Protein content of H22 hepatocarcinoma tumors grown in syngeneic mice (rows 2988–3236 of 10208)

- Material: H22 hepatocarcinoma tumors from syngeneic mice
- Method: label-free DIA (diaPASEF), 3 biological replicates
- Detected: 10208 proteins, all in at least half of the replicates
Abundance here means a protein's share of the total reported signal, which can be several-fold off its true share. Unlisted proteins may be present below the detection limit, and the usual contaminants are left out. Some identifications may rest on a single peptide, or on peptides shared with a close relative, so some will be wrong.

| rank | gene | protein name | share (ppm) | detected in |
| --- | --- | --- | --- | --- |
| 2988 | App | Amyloid-beta precursor protein | 36 | 3/3 |
| 2989 | Mrpl28 | Large ribosomal subunit protein bL28m | 36 | 3/3 |
| 2990 | Stat6 | Signal transducer and transcription activator 6 | 36 | 3/3 |
| 2991 | Mrpl47 | Large ribosomal subunit protein uL29m | 36 | 3/3 |
| 2992 | Oxr1 | Oxidation resistance protein 1 | 36 | 3/3 |
| 2993 | Gnl2 | Nucleolar GTP-binding protein 2 | 36 | 3/3 |
| 2994 | Brox | BRO1 domain-containing protein BROX | 36 | 3/3 |
| 2995 | Vps36 | Vacuolar protein-sorting-associated protein 36 | 36 | 3/3 |
| 2996 | Trmt10c | tRNA methyltransferase 10 homolog C | 36 | 3/3 |
| 2997 | Emb | Embigin | 36 | 3/3 |
| 2998 | Ctsl | Procathepsin L | 36 | 3/3 |
| 2999 | Hacd3 | Very-long-chain (3R)-3-hydroxyacyl-CoA dehydratase 3 | 36 | 3/3 |
| 3000 | Dera | Deoxyribose-phosphate aldolase | 36 | 3/3 |
| 3001 | Mrpl14 | Large ribosomal subunit protein uL14m | 36 | 3/3 |
| 3002 | Prickle1 | Prickle-like protein 1 | 36 | 3/3 |
| 3003 | Stambp | STAM-binding protein | 36 | 3/3 |
| 3004 | Ufl1 | E3 UFM1-protein ligase 1 | 36 | 3/3 |
| 3005 | Nifk | MKI67 FHA domain-interacting nucleolar phosphoprotein | 36 | 3/3 |
| 3006 | Siglec1 | Sialoadhesin | 36 | 3/3 |
| 3007 | Cyp1b1 | Cytochrome P450 1B1 | 36 | 3/3 |
| 3008 | Rad50 | DNA repair protein RAD50 | 36 | 3/3 |
| 3009 | Gclc | Glutamate--cysteine ligase catalytic subunit | 36 | 3/3 |
| 3010 | Mrpl23 | Large ribosomal subunit protein uL23m | 35 | 3/3 |
| 3011 | Eif2b4 | Translation initiation factor eIF2B subunit delta | 35 | 3/3 |
| 3012 | Mboat7 | Membrane-bound acylglycerophosphatidylinositol O-acyltransferase MBOAT7 | 35 | 3/3 |
| 3013 | Slc12a4 | Solute carrier family 12 member 4 | 35 | 3/3 |
| 3014 | Parva | Alpha-parvin | 35 | 3/3 |
| 3015 | Il1rap | Interleukin-1 receptor accessory protein | 35 | 3/3 |
| 3016 | Cdc73 | Parafibromin | 35 | 3/3 |
| 3017 | Maff | Transcription factor MafF | 35 | 3/3 |
| 3018 | Mrps35 | Small ribosomal subunit protein mS35 | 35 | 3/3 |
| 3019 | Utp15 | U3 small nucleolar RNA-associated protein 15 homolog | 35 | 3/3 |
| 3020 | Inpp1 | Inositol polyphosphate 1-phosphatase | 35 | 3/3 |
| 3021 | Dctn6 | Dynactin subunit 6 | 35 | 3/3 |
| 3022 | Cpsf7 | Cleavage and polyadenylation specificity factor subunit 7 | 35 | 3/3 |
| 3023 | Pex5 | Peroxisomal targeting signal 1 receptor | 35 | 3/3 |
| 3024 | Tmem97 | Sigma intracellular receptor 2 | 35 | 3/3 |
| 3025 | Spg21 | Maspardin | 35 | 3/3 |
| 3026 | Pole3 | DNA polymerase epsilon subunit 3 | 35 | 3/3 |
| 3027 | Ppp4r3a | Serine/threonine-protein phosphatase 4 regulatory subunit 3A | 35 | 3/3 |
| 3028 | Alg8 | Dolichyl pyrophosphate Glc1Man9GlcNAc2 alpha-1,3-glucosyltransferase | 35 | 3/3 |
| 3029 | Tmem11 | Transmembrane protein 11, mitochondrial | 35 | 3/3 |
| 3030 | Ldhb | L-lactate dehydrogenase B chain | 35 | 3/3 |
| 3031 | Tinagl1 | Tubulointerstitial nephritis antigen-like | 35 | 3/3 |
| 3032 | Cdc40 | Pre-mRNA-processing factor 17 | 35 | 3/3 |
| 3033 | Ppp4r1 | Serine/threonine-protein phosphatase 4 regulatory subunit 1 | 35 | 3/3 |
| 3034 | Fxyd5 | FXYD domain-containing ion transport regulator 5 | 35 | 3/3 |
| 3035 | Vrk3 | Serine/threonine-protein kinase VRK3 | 35 | 3/3 |
| 3036 | Ppp1r21 | Protein phosphatase 1 regulatory subunit 21 | 35 | 3/3 |
| 3037 | Tmprss6 | Transmembrane protease serine 6 | 35 | 3/3 |
| 3038 | Ccdc25 | Coiled-coil domain-containing protein 25 | 35 | 3/3 |
| 3039 | Nudt4 | Diphosphoinositol polyphosphate phosphohydrolase 2 | 35 | 3/3 |
| 3040 | Strip1 | Striatin-interacting protein 1 | 35 | 3/3 |
| 3041 | Bnip1 | Vesicle transport protein SEC20 | 35 | 3/3 |
| 3042 | Gbp6 | Guanylate-binding protein 6 | 35 | 3/3 |
| 3043 | Suox | Sulfite oxidase, mitochondrial | 35 | 3/3 |
| 3044 | Plpbp | Pyridoxal phosphate homeostasis protein | 35 | 3/3 |
| 3045 | Adss1 | Adenylosuccinate synthetase isozyme 1 | 35 | 3/3 |
| 3046 | Cpsf4 | Cleavage and polyadenylation specificity factor subunit 4 | 35 | 3/3 |
| 3047 | Arl2 | ADP-ribosylation factor-like protein 2 | 35 | 3/3 |
| 3048 | Lamtor5 | Ragulator complex protein LAMTOR5 | 35 | 3/3 |
| 3049 | Mrpl35 | Large ribosomal subunit protein bL35m | 35 | 3/3 |
| 3050 | Rfc3 | Replication factor C subunit 3 | 35 | 3/3 |
| 3051 | Ctsk | Cathepsin K | 35 | 3/3 |
| 3052 | Prpf38b | Pre-mRNA-splicing factor 38B | 35 | 3/3 |
| 3053 | Prim1 | DNA primase small subunit | 35 | 3/3 |
| 3054 | Alg9 | Alpha-1,2-mannosyltransferase ALG9 | 35 | 3/3 |
| 3055 | Actr1b | Beta-centractin | 35 | 3/3 |
| 3056 | Noc4l | Nucleolar complex protein 4 homolog | 35 | 3/3 |
| 3057 | Zfr | Zinc finger RNA-binding protein | 35 | 3/3 |
| 3058 | Pcyt1b | Choline-phosphate cytidylyltransferase B | 35 | 3/3 |
| 3059 | P03976 | Ig kappa chain V-II region 17S29.1 | 35 | 3/3 |
| 3060 | Chaf1b | Chromatin assembly factor 1 subunit B | 35 | 3/3 |
| 3061 | Podxl | Podocalyxin | 35 | 3/3 |
| 3062 | Pdia5 | Protein disulfide-isomerase A5 | 35 | 3/3 |
| 3063 | Thoc1 | THO complex subunit 1 | 35 | 3/3 |
| 3064 | Paip1 | Polyadenylate-binding protein-interacting protein 1 | 35 | 3/3 |
| 3065 | Ccdc22 | Coiled-coil domain-containing protein 22 | 35 | 3/3 |
| 3066 | Hmbs | Porphobilinogen deaminase | 35 | 3/3 |
| 3067 | Aldoc | Fructose-bisphosphate aldolase C | 34 | 3/3 |
| 3068 | Yipf3 | Protein YIPF3 | 34 | 3/3 |
| 3069 | Mre11 | Double-strand break repair protein MRE11 | 34 | 3/3 |
| 3070 | Col4a1 | Collagen alpha-1(IV) chain | 34 | 3/3 |
| 3071 | Apip | Methylthioribulose-1-phosphate dehydratase | 34 | 3/3 |
| 3072 | Gla | Alpha-galactosidase A | 34 | 3/3 |
| 3073 | Isoc1 | Isochorismatase domain-containing protein 1 | 34 | 3/3 |
| 3074 | Ppie | Peptidyl-prolyl cis-trans isomerase E | 34 | 3/3 |
| 3075 | Sod3 | Extracellular superoxide dismutase [Cu-Zn] | 34 | 3/3 |
| 3076 | Cdk4 | Cyclin-dependent kinase 4 | 34 | 3/3 |
| 3077 | Atp11b | Phospholipid-transporting ATPase IF | 34 | 3/3 |
| 3078 | Mrpl45 | Large ribosomal subunit protein mL45 | 34 | 3/3 |
| 3079 | Dcaf8 | DDB1- and CUL4-associated factor 8 | 34 | 3/3 |
| 3080 | Pip4k2a | Phosphatidylinositol 5-phosphate 4-kinase type-2 alpha | 34 | 3/3 |
| 3081 | Akr1b7 | Aldo-keto reductase family 1 member B7 | 34 | 3/3 |
| 3082 | Dock5 | Dedicator of cytokinesis protein 5 | 34 | 3/3 |
| 3083 | Rpap3 | RNA polymerase II-associated protein 3 | 34 | 3/3 |
| 3084 | Dok1 | Docking protein 1 | 34 | 3/3 |
| 3085 | Tex10 | Testis-expressed protein 10 | 34 | 3/3 |
| 3086 | Clpb | Mitochondrial disaggregase | 34 | 3/3 |
| 3087 | Kras | GTPase KRas | 34 | 3/3 |
| 3088 | Dennd10 | DENN domain-containing protein 10 | 34 | 3/3 |
| 3089 | Hspb3 | Heat shock protein beta-3 | 34 | 3/3 |
| 3090 | Papss2 | Bifunctional 3'-phosphoadenosine 5'-phosphosulfate synthase 2 | 34 | 3/3 |
| 3091 | Acadsb | Short/branched chain specific acyl-CoA dehydrogenase, mitochondrial | 34 | 3/3 |
| 3092 | Gmfg | Glia maturation factor gamma | 34 | 3/3 |
| 3093 | Kctd10 | BTB/POZ domain-containing adapter for CUL3-mediated RhoA degradation protein 3 | 34 | 3/3 |
| 3094 | Fcgr1 | High affinity immunoglobulin gamma Fc receptor I | 34 | 3/3 |
| 3095 | Hypk | Huntingtin-interacting protein K | 34 | 3/3 |
| 3096 | Gigyf2 | GRB10-interacting GYF protein 2 | 34 | 3/3 |
| 3097 | Map3k20 | Mitogen-activated protein kinase kinase kinase 20 | 34 | 3/3 |
| 3098 | Fadd | FAS-associated death domain protein | 34 | 3/3 |
| 3099 | P01662 | Ig kappa chain V-III region ABPC 22/PC 9245 | 34 | 3/3 |
| 3100 | Clip1 | CAP-Gly domain-containing linker protein 1 | 34 | 3/3 |
| 3101 | Rps6ka1 | Ribosomal protein S6 kinase alpha-1 | 34 | 3/3 |
| 3102 | Bicd1 | Protein bicaudal D homolog 1 | 34 | 3/3 |
| 3103 | Smg7 | Nonsense-mediated mRNA decay factor SMG7 | 34 | 3/3 |
| 3104 | Ndfip1 | NEDD4 family-interacting protein 1 | 34 | 3/3 |
| 3105 | Thoc6 | THO complex subunit 6 homolog | 34 | 3/3 |
| 3106 | Eps8l1 | Epidermal growth factor receptor kinase substrate 8-like protein 1 | 34 | 3/3 |
| 3107 | Lama4 | Laminin subunit alpha-4 | 34 | 3/3 |
| 3108 | Erbb2 | Receptor tyrosine-protein kinase erbB-2 | 34 | 3/3 |
| 3109 | Birc3 | Baculoviral IAP repeat-containing protein 3 | 34 | 3/3 |
| 3110 | Zw10 | Centromere/kinetochore protein zw10 homolog | 34 | 3/3 |
| 3111 | Txn2 | Thioredoxin, mitochondrial | 34 | 3/3 |
| 3112 | Serinc1 | Serine incorporator 1 | 34 | 3/3 |
| 3113 | Trmt11 | tRNA (guanine(10)-N(2))-methyltransferase TRMT11 | 34 | 3/3 |
| 3114 | Dennd4c | DENN domain-containing protein 4C | 34 | 3/3 |
| 3115 | Mycbp2 | E3 ubiquitin-protein ligase MYCBP2 | 34 | 3/3 |
| 3116 | Ube4b | Ubiquitin conjugation factor E4 B | 34 | 3/3 |
| 3117 | Bcar1 | Breast cancer anti-estrogen resistance protein 1 | 34 | 3/3 |
| 3118 | Smarce1 | SWI/SNF-related matrix-associated actin-dependent regulator of chromatin subfamily E member 1 | 34 | 3/3 |
| 3119 | Map7d1 | MAP7 domain-containing protein 1 | 34 | 3/3 |
| 3120 | Epn2 | Epsin-2 | 34 | 3/3 |
| 3121 | Exoc3 | Exocyst complex component 3 | 34 | 3/3 |
| 3122 | Rasa3 | Ras GTPase-activating protein 3 | 34 | 3/3 |
| 3123 | Pkn2 | Serine/threonine-protein kinase N2 | 34 | 3/3 |
| 3124 | Syne2 | Nesprin-2 | 34 | 3/3 |
| 3125 | Igf2r | Cation-independent mannose-6-phosphate receptor | 34 | 3/3 |
| 3126 | Cenpc | Centromere protein C | 34 | 3/3 |
| 3127 | Adk | Adenosine kinase | 34 | 3/3 |
| 3128 | Ergic3 | Endoplasmic reticulum-Golgi intermediate compartment protein 3 | 34 | 3/3 |
| 3129 | Spta1 | Spectrin alpha chain, erythrocytic 1 | 34 | 3/3 |
| 3130 | Sp100 | Nuclear autoantigen Sp-100 | 33 | 3/3 |
| 3131 | Znf622 | Cytoplasmic 60S subunit biogenesis factor ZNF622 | 33 | 3/3 |
| 3132 | Ube3a | Ubiquitin-protein ligase E3A | 33 | 3/3 |
| 3133 | Dctn3 | Dynactin subunit 3 | 33 | 3/3 |
| 3134 | Mrc2 | C-type mannose receptor 2 | 33 | 3/3 |
| 3135 | Marcks | Myristoylated alanine-rich C-kinase substrate | 33 | 3/3 |
| 3136 | Bcar3 | Breast cancer anti-estrogen resistance protein 3 homolog | 33 | 3/3 |
| 3137 | Plxnb2 | Plexin-B2 | 33 | 3/3 |
| 3138 | Ifitm3 | Interferon-induced transmembrane protein 3 | 33 | 3/3 |
| 3139 | H1-0 | Histone H1.0 | 33 | 3/3 |
| 3140 | Scyl1 | N-terminal kinase-like protein | 33 | 3/3 |
| 3141 | Tpx2 | Targeting protein for Xklp2 | 33 | 3/3 |
| 3142 | Pggt1b | Geranylgeranyl transferase type-1 subunit beta | 33 | 3/3 |
| 3143 | P18525 | Ig heavy chain V region 5-84 | 33 | 3/3 |
| 3144 | Hbb-y | Hemoglobin subunit epsilon-Y2 | 33 | 3/3 |
| 3145 | Clip2 | CAP-Gly domain-containing linker protein 2 | 33 | 3/3 |
| 3146 | Cd180 | CD180 antigen | 33 | 3/3 |
| 3147 | Gba1 | Lysosomal acid glucosylceramidase | 33 | 3/3 |
| 3148 | Myo1b | Unconventional myosin-Ib | 33 | 3/3 |
| 3149 | Gatad2a | Transcriptional repressor p66 alpha | 33 | 3/3 |
| 3150 | Cabs1 | Calcium-binding and spermatid-specific protein 1 | 33 | 2/3 |
| 3151 | Smg8 | Nonsense-mediated mRNA decay factor SMG8 | 33 | 3/3 |
| 3152 | Lancl1 | Glutathione S-transferase LANCL1 | 33 | 3/3 |
| 3153 | Ltn1 | E3 ubiquitin-protein ligase listerin | 33 | 3/3 |
| 3154 | Msr1 | Macrophage scavenger receptor types I and II | 33 | 3/3 |
| 3155 | Mrps31 | Small ribosomal subunit protein mS31 | 33 | 3/3 |
| 3156 | Mrpl24 | Large ribosomal subunit protein uL24m | 33 | 3/3 |
| 3157 | Dhps | Deoxyhypusine synthase | 33 | 3/3 |
| 3158 | Dhx36 | ATP-dependent DNA/RNA helicase DHX36 | 33 | 3/3 |
| 3159 | Padi4 | Protein-arginine deiminase type-4 | 33 | 3/3 |
| 3160 | Specc1 | Cytospin-B | 33 | 3/3 |
| 3161 | Irf2bp2 | Interferon regulatory factor 2-binding protein 2 | 33 | 3/3 |
| 3162 | Yy1 | Transcriptional repressor protein YY1 | 33 | 3/3 |
| 3163 | Ppp1r10 | Serine/threonine-protein phosphatase 1 regulatory subunit 10 | 33 | 3/3 |
| 3164 | Fbxo6 | F-box only protein 6 | 33 | 3/3 |
| 3165 | Ube2a | Ubiquitin-conjugating enzyme E2 A | 33 | 3/3 |
| 3166 | Supv3l1 | ATP-dependent RNA helicase SUPV3L1, mitochondrial | 33 | 3/3 |
| 3167 | Ppil4 | Peptidyl-prolyl cis-trans isomerase-like 4 | 33 | 3/3 |
| 3168 | Rnf20 | E3 ubiquitin-protein ligase BRE1A | 33 | 3/3 |
| 3169 | Ppp2r5e | Serine/threonine-protein phosphatase 2A 56 kDa regulatory subunit epsilon isoform | 33 | 3/3 |
| 3170 | Cwc15 | Spliceosome-associated protein CWC15 homolog | 33 | 3/3 |
| 3171 | Chchd6 | MICOS complex subunit Mic25 | 33 | 3/3 |
| 3172 | Gab1 | GRB2-associated-binding protein 1 | 33 | 3/3 |
| 3173 | Rab31 | Ras-related protein Rab-31 | 33 | 3/3 |
| 3174 | Ifit3 | Interferon-induced protein with tetratricopeptide repeats 3 | 33 | 3/3 |
| 3175 | Scrn1 | Secernin-1 | 33 | 3/3 |
| 3176 | Apeh | Acylamino-acid-releasing enzyme | 33 | 3/3 |
| 3177 | Xpot | Exportin-T | 33 | 3/3 |
| 3178 | Nop10 | H/ACA ribonucleoprotein complex subunit 3 | 32 | 3/3 |
| 3179 | Mrpl19 | Large ribosomal subunit protein bL19m | 32 | 3/3 |
| 3180 | Dnttip2 | Deoxynucleotidyltransferase terminal-interacting protein 2 | 32 | 3/3 |
| 3181 | Wdfy1 | WD repeat and FYVE domain-containing protein 1 | 32 | 3/3 |
| 3182 | Mrpl13 | Large ribosomal subunit protein uL13m | 32 | 3/3 |
| 3183 | Arhgap18 | Rho GTPase-activating protein 18 | 32 | 3/3 |
| 3184 | Pter | N-acetyltaurine hydrolase | 32 | 3/3 |
| 3185 | Ndufa12 | NADH dehydrogenase [ubiquinone] 1 alpha subcomplex subunit 12 | 32 | 3/3 |
| 3186 | Get4 | Golgi to ER traffic protein 4 homolog | 32 | 3/3 |
| 3187 | Ptgr1 | Prostaglandin reductase 1 | 32 | 3/3 |
| 3188 | Elmo1 | Engulfment and cell motility protein 1 | 32 | 3/3 |
| 3189 | Isg20 | Interferon-stimulated gene 20 kDa protein | 32 | 3/3 |
| 3190 | Hdac2 | Histone deacetylase 2 | 32 | 3/3 |
| 3191 | Cbx5 | Chromobox protein homolog 5 | 32 | 3/3 |
| 3192 | Ddx49 | Probable ATP-dependent RNA helicase DDX49 | 32 | 3/3 |
| 3193 | Tubg1 | Tubulin gamma-1 chain | 32 | 3/3 |
| 3194 | Rmdn1 | Regulator of microtubule dynamics protein 1 | 32 | 3/3 |
| 3195 | Parvb | Beta-parvin | 32 | 3/3 |
| 3196 | Ints14 | Integrator complex subunit 14 | 32 | 3/3 |
| 3197 | Tjp2 | Tight junction protein 2 | 32 | 3/3 |
| 3198 | Qpctl | Glutaminyl-peptide cyclotransferase-like protein | 32 | 3/3 |
| 3199 | Nisch | Nischarin | 32 | 3/3 |
| 3200 | Xrcc5 | X-ray repair cross-complementing protein 5 | 32 | 3/3 |
| 3201 | Kdelr3 | ER lumen protein-retaining receptor 3 | 32 | 3/3 |
| 3202 | Tmem205 | Transmembrane protein 205 | 32 | 3/3 |
| 3203 | Washc1 | WASH complex subunit 1 | 32 | 3/3 |
| 3204 | Bicd2 | Protein bicaudal D homolog 2 | 32 | 3/3 |
| 3205 | Ddx41 | Probable ATP-dependent RNA helicase DDX41 | 32 | 3/3 |
| 3206 | Npl | N-acetylneuraminate lyase | 32 | 3/3 |
| 3207 | Nxt2 | NTF2-related export protein 2 | 32 | 3/3 |
| 3208 | Ints1 | Integrator complex subunit 1 | 32 | 3/3 |
| 3209 | Rnf14 | E3 ubiquitin-protein ligase RNF14 | 32 | 3/3 |
| 3210 | Rab3gap1 | Rab3 GTPase-activating protein catalytic subunit | 32 | 3/3 |
| 3211 | Me3 | NADP-dependent malic enzyme, mitochondrial | 32 | 3/3 |
| 3212 | Prg2 | Bone marrow proteoglycan | 32 | 3/3 |
| 3213 | RtcA | RNA 3'-terminal phosphate cyclase | 32 | 3/3 |
| 3214 | Nhlrc2 | NHL repeat-containing protein 2 | 32 | 3/3 |
| 3215 | Fnta | Protein farnesyltransferase/geranylgeranyltransferase type-1 subunit alpha | 32 | 3/3 |
| 3216 | Helz | Probable helicase with zinc finger domain | 32 | 3/3 |
| 3217 | Ddah2 | Putative hydrolase DDAH2 | 32 | 3/3 |
| 3218 | Rab9b | Ras-related protein Rab-9B | 32 | 3/3 |
| 3219 | Mrpl10 | Large ribosomal subunit protein uL10m | 32 | 3/3 |
| 3220 | Smpdl3b | Acid sphingomyelinase-like phosphodiesterase 3b | 32 | 3/3 |
| 3221 | Mprip | Myosin phosphatase Rho-interacting protein | 32 | 3/3 |
| 3222 | Erc1 | ELKS/Rab6-interacting/CAST family member 1 | 32 | 3/3 |
| 3223 | Mtch1 | Mitochondrial carrier homolog 1 | 31 | 3/3 |
| 3224 | Bpnt1 | 3'(2'),5'-bisphosphate nucleotidase 1 | 31 | 3/3 |
| 3225 | Wdr74 | WD repeat-containing protein 74 | 31 | 3/3 |
| 3226 | Rbm10 | RNA-binding protein 10 | 31 | 3/3 |
| 3227 | Ndufs6 | NADH dehydrogenase [ubiquinone] iron-sulfur protein 6, mitochondrial | 31 | 3/3 |
| 3228 | Fam20b | Glycosaminoglycan xylosylkinase | 31 | 3/3 |
| 3229 | Vps13c | Intermembrane lipid transfer protein VPS13C | 31 | 3/3 |
| 3230 | B3GNT2 | N-acetyllactosaminide beta-1,3-N-acetylglucosaminyltransferase 2 | 31 | 3/3 |
| 3231 | Q91V76 | Ester hydrolase C11orf54 homolog | 31 | 3/3 |
| 3232 | Ccdc127 | Coiled-coil domain-containing protein 127 | 31 | 3/3 |
| 3233 | Ndufaf3 | NADH dehydrogenase [ubiquinone] 1 alpha subcomplex assembly factor 3 | 31 | 3/3 |
| 3234 | Gfer | FAD-linked sulfhydryl oxidase ALR | 31 | 3/3 |
| 3235 | Wdr48 | WD repeat-containing protein 48 | 31 | 3/3 |
| 3236 | Dpagt1 | UDP-N-acetylglucosamine--dolichyl-phosphate N-acetylglucosaminephosphotransferase | 31 | 3/3 |